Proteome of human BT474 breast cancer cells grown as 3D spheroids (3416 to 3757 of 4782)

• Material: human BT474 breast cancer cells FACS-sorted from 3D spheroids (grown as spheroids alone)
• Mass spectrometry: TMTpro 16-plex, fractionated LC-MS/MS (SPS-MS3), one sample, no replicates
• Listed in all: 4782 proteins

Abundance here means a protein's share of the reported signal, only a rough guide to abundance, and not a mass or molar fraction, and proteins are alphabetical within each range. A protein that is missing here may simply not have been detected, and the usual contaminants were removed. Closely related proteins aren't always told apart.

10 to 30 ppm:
AAK1 (AP2-associated protein kinase 1); ABHD4 ((Lyso)-N-acylphosphatidylethanolamine lipase); ACSL3 (Fatty acid CoA ligase Acsl3); ACSS3 (Acyl-CoA synthetase short-chain family member 3, mitochondrial); ACTG1 (Actin, cytoplasmic 2); ACTR1B (Beta-centractin); ACTR6 (Actin-related protein 6); ADRM1 (Proteasomal ubiquitin receptor ADRM1); AFAP1 (Actin filament-associated protein 1); AFG3L2 (Mitochondrial inner membrane m-AAA protease component AFG3L2); AKAP17A (A-kinase anchor protein 17A); ANK2 (Ankyrin-2).
ANKS1A (Ankyrin repeat and SAM domain-containing protein 1A); AP1AR (AP-1 complex-associated regulatory protein); ARHGAP29 (Rho GTPase-activating protein 29); ARID1B (AT-rich interactive domain-containing protein 1B); ARL6IP5 (PRA1 family protein 3); ARMC8 (Armadillo repeat-containing protein 8); ARVCF (Splicing regulator ARVCF); ATAD2 (ATPase family AAA domain-containing protein 2); ATAD2B (ATPase family AAA domain-containing protein 2B); ATE1 (Arginyl-tRNA--protein transferase 1); ATG16L1 (Autophagy-related protein 16-1); ATP6V0A1 (V-type proton ATPase 116 kDa subunit a 1).
ATPAF2 (ATP synthase mitochondrial F1 complex assembly factor 2); ATXN3 (Ataxin-3); AVL9 (Late secretory pathway protein AVL9 homolog); B4GALT1 (Beta-1,4-galactosyltransferase 1); BAG2 (BAG family molecular chaperone regulator 2); BAIAP2L1 (BAR/IMD domain-containing adapter protein 2-like 1); BAZ1A (Bromodomain adjacent to zinc finger domain protein 1A); BCAS2 (Pre-mRNA-splicing factor SPF27); BCAS3 (BCAS3 microtubule associated cell migration factor); BIRC6 (Dual E2 ubiquitin-conjugating enzyme/E3 ubiquitin-protein ligase BIRC6); BLOC1S1 (Biogenesis of lysosome-related organelles complex 1 subunit 1); BMP2K (BMP-2-inducible protein kinase).
BPHL (Serine hydrolase BPHL); BRAF (Serine/threonine-protein kinase B-raf); BRAT1 (Integrator complex assembly factor BRAT1); BRD8 (Bromodomain-containing protein 8); BSN (Protein bassoon); C1orf52 (UPF0690 protein C1orf52); C2orf49 (Ashwin); C2orf76 (UPF0538 protein C2orf76); C4A (Complement C4-A); CASP7 (Caspase-7); CCDC117 (Coiled-coil domain-containing protein 117); CCDC124 (Coiled-coil domain-containing protein 124).
CCDC97 (Coiled-coil domain-containing protein 97); CDK4 (Cyclin-dependent kinase 4); CEBPZ (CCAAT/enhancer-binding protein zeta); CENPC (Centromere protein C); CEP131 (Centrosomal protein of 131 kDa); CETN3 (Centrin-3); CHAC2 (Glutathione-specific gamma-glutamylcyclotransferase 2); CHCHD3 (MICOS complex subunit MIC19); CHD2 (Chromodomain-helicase-DNA-binding protein 2); CHEK2 (Serine/threonine-protein kinase Chk2); CHUK (Inhibitor of nuclear factor kappa-B kinase subunit alpha); CLTB (Clathrin light chain B).
CNOT2 (CCR4-NOT transcription complex subunit 2); CNOT7 (CCR4-NOT transcription complex subunit 7); COG2 (Conserved oligomeric Golgi complex subunit 2); COL2A1 (Collagen alpha-1(II) chain); COMMD9 (COMM domain-containing protein 9); COX7A2 (Cytochrome c oxidase subunit 7A2, mitochondrial); CPPED1 (Serine/threonine-protein phosphatase CPPED1); CREB1 (Cyclic AMP-responsive element-binding protein 1); CRYBG3 (Very large A-kinase anchor protein); CYTH2 (Cytohesin-2); DCUN1D4 (DCN1-like protein 4); DDX10 (Probable ATP-dependent RNA helicase DDX10).
DDX59 (Probable ATP-dependent RNA helicase DDX59); DENND1A (DENN domain-containing protein 1A); DGUOK (Deoxyguanosine kinase, mitochondrial); DICER1 (Endoribonuclease Dicer); DMAP1 (DNA methyltransferase 1-associated protein 1); DNAJC10 (DnaJ homolog subfamily C member 10); DNAJC6 (Auxilin); DOCK6 (Dedicator of cytokinesis protein 6); DPCD (Protein DPCD); DPH1 (2-(3-amino-3-carboxypropyl)histidine synthase subunit 1); DPM1 (Dolichol-phosphate mannosyltransferase subunit 1); DSN1 (Kinetochore-associated protein DSN1 homolog).
EIF2D (Eukaryotic translation initiation factor 2D); ELP2 (Elongator complex protein 2); EMD (Emerin); EMSY (BRCA2-interacting transcriptional repressor EMSY); ENTPD5 (Nucleoside diphosphate phosphatase ENTPD5); EPHA10 (Ephrin type-A receptor 10); ERCC2 (General transcription and DNA repair factor IIH helicase subunit XPD); ERICH1 (Glutamate-rich protein 1); EXOSC6 (Exosome complex component MTR3); F3 (Tissue factor); FANCI (Fanconi anemia group I protein); FARP1 (FERM, ARHGEF and pleckstrin domain-containing protein 1).
FECH (Ferrochelatase, mitochondrial); FIBP (Acidic fibroblast growth factor intracellular-binding protein); FKBP14 (Peptidyl-prolyl cis-trans isomerase FKBP14); FKBPL (FK506-binding protein-like); FMC1 (Protein FMC1 homolog); FMNL1 (Formin-like protein 1); FOCAD (Focadhesin); FRA10AC1 (Protein FRA10AC1); GATD1 (Glutamine amidotransferase-like class 1 domain-containing protein 1); GEMIN4 (Gem-associated protein 4); GFM2 (Ribosome-releasing factor 2, mitochondrial); GLMN (Glomulin).
GLRX5 (Glutaredoxin-related protein 5, mitochondrial); GLUL (Glutamine synthetase); GNAO1 (Guanine nucleotide-binding protein G(o) subunit alpha); GNL3L (Guanine nucleotide-binding protein-like 3-like protein); GNPAT (Dihydroxyacetone phosphate acyltransferase); GPATCH4 (G patch domain-containing protein 4); GPATCH8 (G patch domain-containing protein 8); GPRC5C (G-protein coupled receptor family C group 5 member C); GPT2 (Alanine aminotransferase 2); GSK3B (Glycogen synthase kinase-3 beta); GTF3C2 (General transcription factor 3C polypeptide 2); HACD3 (Very-long-chain (3R)-3-hydroxyacyl-CoA dehydratase 3).
HAX1 (HCLS1-associated protein X-1); hCG_1984214 (HCG1984214, isoform CRA_a); HDHD5 (Haloacid dehalogenase-like hydrolase domain-containing 5); HEATR6 (HEAT repeat-containing protein 6); HOMER1 (Homer protein homolog 1); HOMER3 (Homer protein homolog 3); HTT (Huntingtin); ICAM1 (Intercellular adhesion molecule 1); IGF2BP3 (Insulin-like growth factor 2 mRNA-binding protein 3); IGSF8 (Immunoglobulin superfamily member 8); IL1RN (Interleukin-1 receptor antagonist protein); INTS7 (Integrator complex subunit 7).
IPO11 (Importin-11); IPO8 (Importin-8); ITFG2 (KICSTOR complex protein ITFG2); JPT2 (Jupiter microtubule associated homolog 2); KANK1 (KN motif and ankyrin repeat domain-containing protein 1); KDM4B (Lysine-specific demethylase 4B); KIF20A (Kinesin-like protein KIF20A); KIF2A (Kinesin-like protein KIF2A); KIF3A (Kinesin-like protein KIF3A); KNL1 (Outer kinetochore KNL1 complex subunit KNL1); LAMA5 (Laminin subunit alpha-5); LAPTM4A (Lysosomal-associated transmembrane protein 4A).
LAS1L (Ribosomal biogenesis protein LAS1L); LIN7C (Protein lin-7 homolog C); LLPH (Protein LLP homolog); LRRC58 (Leucine-rich repeat-containing protein 58); LSM7 (U6 snRNA-associated Sm-like protein LSm7); LYRM4 (LYR motif-containing protein 4); LZTFL1 (Leucine zipper transcription factor-like protein 1); M6PR (Cation-dependent mannose-6-phosphate receptor); MADD (MAP kinase-activating death domain protein); MAN2C1 (Alpha-mannosidase 2C1); MAP3K20 (Mitogen-activated protein kinase kinase kinase 20); MAP3K7 (Mitogen-activated protein kinase kinase kinase 7).
MAPK9 (Mitogen-activated protein kinase 9); MED20 (Mediator of RNA polymerase II transcription subunit 20); MED4 (Mediator of RNA polymerase II transcription subunit 4); METTL5 (rRNA N(6)-adenosine-methyltransferase METTL5); MIER1 (Mesoderm induction early response protein 1); MMS19 (MMS19 nucleotide excision repair protein homolog); MORF4L2 (Mortality factor 4-like protein 2); MROH1 (Maestro heat-like repeat-containing protein family member 1); MRPL3 (Large ribosomal subunit protein uL3m); MRPL33 (Large ribosomal subunit protein bL33m); MRPL43 (Large ribosomal subunit protein mL43); MRPL55 (Large ribosomal subunit protein mL55).
MRPS24 (Small ribosomal subunit protein uS3m); MRTFB (Myocardin-related transcription factor B); MTHFR (Methylenetetrahydrofolate reductase (NADPH)); MTMR2 (Phosphatidylinositol-3,5-bisphosphate 3-phosphatase MTMR2); MUC5B (Mucin-5B); NABP2 (SOSS complex subunit B1); NACA4P (Putative nascent polypeptide-associated complex subunit alpha-like protein); NBAS (NBAS subunit of NRZ tethering complex); NCAPH2 (Condensin-2 complex subunit H2); NDUFA5 (NADH dehydrogenase [ubiquinone] 1 alpha subcomplex subunit 5); NDUFAF3 (NADH dehydrogenase [ubiquinone] 1 alpha subcomplex assembly factor 3); NFIC (Nuclear factor 1 C-type).
NFKBIA (NF-kappa-B inhibitor alpha); NFX1 (Transcriptional repressor NF-X1); NHSL3 (NHS-like protein 3); NME6 (Nucleoside diphosphate kinase 6); NMNAT1 (Nicotinamide/nicotinic acid mononucleotide adenylyltransferase 1); NOL3 (Nucleolar protein 3); NOL6 (Nucleolar protein 6); NSMCE3 (Non-structural maintenance of chromosomes element 3 homolog); NUBP1 (Cytosolic Fe-S cluster assembly factor NUBP1); NUDCD2 (NudC domain-containing protein 2); NXT1 (NTF2-related export protein 1); OBSCN (Obscurin).
OSBPL10 (Oxysterol-binding protein-related protein 10); OSBPL8 (Oxysterol-binding protein-related protein 8); PACSIN1 (Protein kinase C and casein kinase substrate in neurons protein 1); PAK1IP1 (p21-activated protein kinase-interacting protein 1); PAN2 (PAN2-PAN3 deadenylation complex catalytic subunit PAN2); PARP10 (Protein mono-ADP-ribosyltransferase PARP10); PCDHA3 (Protocadherin alpha-3); PCYOX1 (Prenylcysteine oxidase 1); PEF1 (Peflin); PFDN4 (Prefoldin subunit 4); PGM2L1 (Glucose 1,6-bisphosphate synthase); PGR (Progesterone receptor).
PHLDB2 (Pleckstrin homology-like domain family B member 2); PLEKHA6 (Pleckstrin homology domain-containing family A member 6); PLEKHM2 (Pleckstrin homology domain-containing family M member 2); PLK1 (Serine/threonine-protein kinase PLK1); PMS1 (PMS1 protein homolog 1); PNMT (Phenylethanolamine N-methyltransferase); POGLUT1 (Protein O-glucosyltransferase 1); POLA1 (DNA polymerase alpha catalytic subunit); POLE (DNA polymerase epsilon catalytic subunit A); POP4 (Ribonuclease P protein subunit p29); PPIH (Peptidyl-prolyl cis-trans isomerase H); PPIP5K2 (Inositol hexakisphosphate and diphosphoinositol-pentakisphosphate kinase 2).
PPP4R1 (Serine/threonine-protein phosphatase 4 regulatory subunit 1); PRKAB2 (5'-AMP-activated protein kinase subunit beta-2); PRKRIP1 (PRKR-interacting protein 1); PRPF18 (Pre-mRNA-splicing factor 18); PRUNE2 (Protein prune homolog 2); PRXL2A (Peroxiredoxin-like 2A); PTP4A1 (Protein tyrosine phosphatase type IVA 1); PTPN14 (Tyrosine-protein phosphatase non-receptor type 14); PTPRG (Receptor-type tyrosine-protein phosphatase gamma); PUS7L (Pseudouridylate synthase PUS7L); PYCR3 (Pyrroline-5-carboxylate reductase 3); RAB9A (Ras-related protein Rab-9A).
RAD23A (UV excision repair protein RAD23 homolog A); RALGPS2 (Ras-specific guanine nucleotide-releasing factor RalGPS2); RAP2A (Ras-related protein Rap-2a); RB1CC1 (RB1-inducible coiled-coil protein 1); RBMS3 (RNA-binding motif, single-stranded-interacting protein 3); RBPMS (RNA-binding protein with multiple splicing); RBSN (Rabenosyn-5); RMDN3 (Regulator of microtubule dynamics protein 3); RNASEH2A (Ribonuclease H2 subunit A); RNASEH2C (Ribonuclease H2 subunit C); RNF114 (E3 ubiquitin-protein ligase RNF114); RP2 (Protein XRP2).
RPL7L1 (Ribosomal protein uL30-like); RPP25 (Ribonuclease P protein subunit p25); RPTOR (Regulatory-associated protein of mTOR); RRP7A (Ribosomal RNA-processing protein 7 homolog A); RRS1 (Ribosome biogenesis regulatory protein homolog); RTN3 (Reticulon-3); SAMD1 (Sterile alpha motif domain-containing protein 1); SAP30 (Histone deacetylase complex subunit SAP30); SAPCD2 (Suppressor APC domain-containing protein 2); SAR1A (Small COPII coat GTPase SAR1A); SCPEP1 (Retinoid-inducible serine carboxypeptidase); SCRN3 (Secernin-3).
SDR39U1 (Epimerase family protein SDR39U1); SEC14L2 (SEC14-like protein 2); SEPTIN5 (Septin-5); SHKBP1 (SH3KBP1-binding protein 1); SHOC2 (Leucine-rich repeat protein SHOC-2); SHROOM3 (Protein Shroom3); SKA2 (Spindle and kinetochore-associated protein 2); SMAD2 (Mothers against decapentaplegic homolog 2); SMARCAD1 (SWI/SNF-related matrix-associated actin-dependent regulator of chromatin subfamily A containing DEAD/H box 1); SMARCD1 (SWI/SNF-related matrix-associated actin-dependent regulator of chromatin subfamily D member 1); SMYD3 (Histone-lysine N-methyltransferase SMYD3); SNAP29 (Synaptosomal-associated protein 29).
SPANXB1 (Sperm protein associated with the nucleus on the X chromosome B1); SPOUT1 (28S rRNA (uridine-N(3))-methyltransferase); SRC (Proto-oncogene tyrosine-protein kinase Src); SSR1 (Translocon-associated protein subunit alpha); SSR4 (Translocon-associated protein subunit delta); STAM (Signal transducing adapter molecule 1); STAT5B (Signal transducer and activator of transcription 5B); STEEP1 (STING ER exit protein); STK10 (Serine/threonine-protein kinase 10); STK39 (STE20/SPS1-related proline-alanine-rich protein kinase); STX16 (Syntaxin-16); STX7 (Syntaxin-7).
SUMO2 (Small ubiquitin-related modifier 2); SYNGR2 (Synaptogyrin-2); SYPL1 (Synaptophysin-like protein 1); TAF4 (Transcription initiation factor TFIID subunit 4); TAF5 (Transcription initiation factor TFIID subunit 5); TAF7 (Transcription initiation factor TFIID subunit 7); TAF9 (Transcription initiation factor TFIID subunit 9); TANGO2 (Transport and Golgi organization protein 2 homolog); TAOK3 (Serine/threonine-protein kinase TAO3); TCF25 (Ribosome quality control complex subunit TCF25); TDP1 (Tyrosyl-DNA phosphodiesterase 1); TEAD3 (Transcriptional enhancer factor TEF-5).
TECPR2 (Tectonin beta-propeller repeat-containing protein 2); TERF2 (Telomeric repeat-binding factor 2); THNSL1 (Threonine synthase-like 1); THY1 (Thy-1 membrane glycoprotein); TICAM2 (TIR domain-containing adapter molecule 2); TIMM50 (Mitochondrial import inner membrane translocase subunit TIM50); TJAP1 (Tight junction-associated protein 1); TLE5 (TLE family member 5); TMEM63A (Mechanosensitive cation channel TMEM63A); TMLHE (Trimethyllysine dioxygenase, mitochondrial); TNK2 (Activated CDC42 kinase 1); TONSL (Tonsoku-like protein).
TP53BP2 (Apoptosis-stimulating of p53 protein 2); TPRN (Taperin); TRIM32 (E3 ubiquitin-protein ligase TRIM32); TRIP4 (Activating signal cointegrator 1); TRIP6 (Thyroid receptor-interacting protein 6); TRMT1L (tRNA (guanine(27)-N(2))-dimethyltransferase); TRMT61A (tRNA (adenine(58)-N(1))-methyltransferase catalytic subunit TRMT61A); TRMU (Mitochondrial tRNA-specific 2-thiouridylase 1); TRRAP (Transformation/transcription domain-associated protein); TRUB1 (Pseudouridylate synthase TRUB1); TSR2 (Pre-rRNA-processing protein TSR2 homolog); TTC9C (Tetratricopeptide repeat protein 9C).
TTL (Tubulin--tyrosine ligase); TUBGCP3 (Gamma-tubulin complex component 3); UBAP2 (Ubiquitin-associated protein 2); UBE2S (Ubiquitin-conjugating enzyme E2 S); UBE2T (Ubiquitin-conjugating enzyme E2 T); UBR1 (E3 ubiquitin-protein ligase UBR1); UNC13B (Protein unc-13 homolog B); UNC13D (Protein unc-13 homolog D); UNC5D (Netrin receptor UNC5D); UPP1 (Uridine phosphorylase 1); UQCC3 (Ubiquinol-cytochrome-c reductase complex assembly factor 3); UQCRB (Cytochrome b-c1 complex subunit 7).
UTP4 (U3 small nucleolar RNA-associated protein 4 homolog); VPS13A (Intermembrane lipid transfer protein VPS13A); VRK1 (Serine/threonine-protein kinase VRK1); WDR4 (tRNA (guanine-N(7)-)-methyltransferase non-catalytic subunit WDR4); WDR75 (WD repeat-containing protein 75); WDSUB1 (WD repeat, SAM and U-box domain-containing protein 1); WIPF2 (WAS/WASL-interacting protein family member 2); WRAP53 (Telomerase Cajal body protein 1); XPNPEP3 (Xaa-Pro aminopeptidase 3); ZC3HAV1L (Zinc finger CCCH-type antiviral protein 1-like); ZC3HC1 (Zinc finger C3HC-type protein 1); ZFAND1 (AN1-type zinc finger protein 1).
ZFP91 (E3 ubiquitin-protein ligase ZFP91); ZFYVE21 (Zinc finger FYVE domain-containing protein 21); ZMIZ1 (Zinc finger MIZ domain-containing protein 1); ZNF592 (Zinc finger protein 592); ZNF687 (Zinc finger protein 687); ZWILCH (Protein zwilch homolog).